== Small molecules in plasma of female PAPPA heterozygous mice (negative-mode LC-MS) ==

Blood plasma was taken from young adult female mice after a 4-hour fast. The mice carry one disrupted copy of Pappa and serve as controls for Pappa knockouts. PAPPA is a protease that cleaves IGF-binding protein 4, which frees IGF-1 locally, and mice lacking it grow smaller and live longer. Negative-ion reversed-phase LC-MS mainly detects free fatty acids, organic acids, bile acids and some amino acids and nucleosides.

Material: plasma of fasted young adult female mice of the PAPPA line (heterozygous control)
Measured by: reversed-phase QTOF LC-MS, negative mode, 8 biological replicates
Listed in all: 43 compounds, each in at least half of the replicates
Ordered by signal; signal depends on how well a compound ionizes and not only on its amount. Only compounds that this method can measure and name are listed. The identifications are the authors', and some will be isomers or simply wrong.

rank,name,seen in
1,Docosahexaenoic acid,8/8
2,Palmitic acid,8/8
3,Linoleic acid,8/8
4,Palmitoleic acid,8/8
5,Stearic acid,8/8
6,Phenylalanine,8/8
7,Uric acid,8/8
8,Succinic acid,8/8
9,Uridine,8/8
10,alpha-Linolenic acid,8/8
11,Cholic acid,8/8
12,Pantothenic acid,8/8
13,Thymidine,8/8
14,Leucine,8/8
15,Hyodeoxycholic acid,8/8
16,3-Hydroxy-3-methylglutaric acid,8/8
17,LPE 18:0,8/8
18,N-Acetylphenylalanine,8/8
19,Ursodiol,8/8
20,Heptadecanoic acid,8/8
21,Glutaric acid,8/8
22,Benzoic acid,8/8
23,Glycocholic acid,6/8
24,Oxalic acid,8/8
25,4-Pyridoxic acid,8/8
26,Glutamine,8/8
27,Adipic acid,7/8
28,Taurine,8/8
29,Histidine,8/8
30,Deoxyuridine,7/8
31,Sebacic acid,8/8
32,Lysine,8/8
33,Glutathione disulfide,8/8
34,cis-Aconitic acid,7/8
35,Behenic acid,8/8
36,Aspartic acid,8/8
37,dUMP,8/8
38,Hexacosanoic acid,8/8
39,Kynurenic acid,7/8
40,S-Adenosylhomocysteine,8/8
41,Tricosanoic acid,8/8
42,Mandelic acid,5/8
43,Xanthurenic acid,5/8

Free long-chain fatty acids such as palmitic, docosahexaenoic and linoleic acid give the strongest signals, as expected for anionic lipids in plasma analysed in negative mode. Uric acid is also prominent, and bile acids such as cholic and hyodeoxycholic acid are clearly detected. Identifications rest largely on accurate mass and retention time, so isomers can be confused.